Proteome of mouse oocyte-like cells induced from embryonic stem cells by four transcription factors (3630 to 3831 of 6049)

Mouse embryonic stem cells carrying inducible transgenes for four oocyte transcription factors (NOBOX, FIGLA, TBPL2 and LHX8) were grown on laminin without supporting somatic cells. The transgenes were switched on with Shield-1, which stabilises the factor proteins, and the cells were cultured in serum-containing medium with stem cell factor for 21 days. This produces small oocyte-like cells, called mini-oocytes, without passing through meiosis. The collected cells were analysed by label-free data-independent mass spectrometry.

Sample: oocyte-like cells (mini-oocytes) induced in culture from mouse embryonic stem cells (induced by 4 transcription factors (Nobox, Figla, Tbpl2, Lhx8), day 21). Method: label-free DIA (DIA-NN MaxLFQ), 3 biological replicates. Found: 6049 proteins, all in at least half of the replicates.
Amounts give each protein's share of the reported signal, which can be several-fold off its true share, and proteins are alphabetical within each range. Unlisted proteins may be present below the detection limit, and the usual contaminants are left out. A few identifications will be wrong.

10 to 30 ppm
Aar2
Afg3l1
Atp11b
Bnc2
Brwd1
Cbfa2t2
Clic1
Clptm1l
Cst3
Ddx56
Eif4e3
Epb41
Exd2
Fchsd2
Fut11
Hapstr1
Jag2
Large1
Mccc1
Mcmbp
Mcrs1
Oog4
Pigb
Pkp2
Pole
Polr3d
Ppfibp1
Prc1
Pycr1
Rbm12b1
Sap18
Sars2
Senp5
Senp6
Septin9
Sin3b
Ska3
Slc25a23
Stk38
Sugp1
Supv3l1
Tmem14c
Tp63
Trappc13
Ttyh3
Ubr7
Wbp2
Zmpste24

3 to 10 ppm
Abcb10
Acox1
Agrn
Ak3
Akr1b8
Ampd3
Ankrd50
Anxa2
Ap1s1
Arel1
Atad2b
Atat1
Atg101
B3glct
Bcar3
Btbd9
Cadps2
Cep192
Cep85l
Chmp2b
Cibar1
Crppa
Cwc22
Cwf19l1
Daxx
Dcun1d2
Ddi2
Dgke
Dnajc8
Dusp14
Dusp23
Ehbp1
Emc2
Ercc6
Exog
Fam162a
Fbxl4
Fbxw27
Fnbp1
Fnbp4
Fsd1l
Gnl2
Gpr107
Grip1
Grwd1
Gsk3b
Gtpbp1
Gxylt1
Hint3
Hpdl
Hps3
Ift80
Insr
Iqcb1
Klhl13
Ksr1
Lin28a
Lrba
Lrrc8a
Maea
Map7d2
Mapkap1
Med9
Mief1
Mprip
Msi2
Mtarc2
Mtg2
Mtpap
Myl10
Nae1
Ndel1
Ndrg1
Nfxl1
Nmd3
Nubp2
Nudt9
Ocln
Otud4
Oxsm
Patl1
Pdcd6
Pfkfb2
Pgbd5
Plbd2
Plekhd1
Poglut3
Ppp1r37
Ppp4r2
Prkn
Psrc1
Pstk
Ptpn9
Ptprm
Pygl
Rab24
Rabl3
Rad51d
Ranbp9
Rbbp6
Rbm34
Rbm44
Rdh13
Rnf213
Rpl31
Rpusd4
Rtkn2
S100a11
Scyl3
Sdc1
Secisbp2
Sfswap
Sh3pxd2a
Sharpin
Shc1
Slc27a4
Slc29a2
Slc38a10
Slc4a1ap
Slc6a9
Snx4
Snx5
Spag7
Srp19
Ssh1
Stbd1
Taf6
Tbc1d13
Tex19.1
Tle4
Tmem11
Tmem129
Tmem87b
Tox3
Tsc1
Ttc27
Ubap1
Ube2e2
Ugt8
Ulk3
Urm1
Usp37
Usp46
Vil1
Virma
Wdr45
Wdr90
Wrnip1
Xpo5
Xrcc4
Zbtb21
Zfp644
Zmym4
Znf609